**Chlamydomonas reinhardtii CHLRE_03g181250v5, NAD(P)-binding domain-containing protein**

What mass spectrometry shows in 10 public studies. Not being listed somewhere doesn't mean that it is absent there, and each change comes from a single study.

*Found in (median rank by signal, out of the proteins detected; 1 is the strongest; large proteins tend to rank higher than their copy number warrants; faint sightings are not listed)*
• cultured cells | rank 1300 of 3000 (8 studies, middle half 1200 to 2100)

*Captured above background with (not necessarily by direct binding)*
• anti-HA pull-downs from Chlamydomonas reinhardtii cells | HA-tagged uL5 pull-down (chloramphenicol) vs untagged control pull-down | quantified only in uL5 chloramphenicol (n=3)
• anti-HA pull-downs of plastid ribosomes (uL5c-HA) from Chlamydomonas reinhardtii CC-1690 cells vs anti-HA pull-downs from Chlamydomonas reinhardtii CC-1690 cells without HA-tagged protein | uL5c-HA pull-down vs untagged control, both at 25 °C | quantified only in L5-HA 25C (n=3)
• anti-HA pull-downs of plastid ribosomes (uL5c-HA) from Chlamydomonas reinhardtii CC-1690 cells vs anti-HA pull-downs from Chlamydomonas reinhardtii CC-1690 cells without HA-tagged protein | uL5c-HA pull-down vs untagged control, both after 15 min at 40 °C | quantified only in L5-HA 15 min heat (n=3)
• anti-HA pull-downs of plastid ribosomes (uL5c-HA) from Chlamydomonas reinhardtii CC-1690 cells vs anti-HA pull-downs from Chlamydomonas reinhardtii CC-1690 cells without HA-tagged protein | uL5c-HA pull-down vs untagged control, both after 180 min at 40 °C | quantified only in L5-HA 180 min heat (n=3)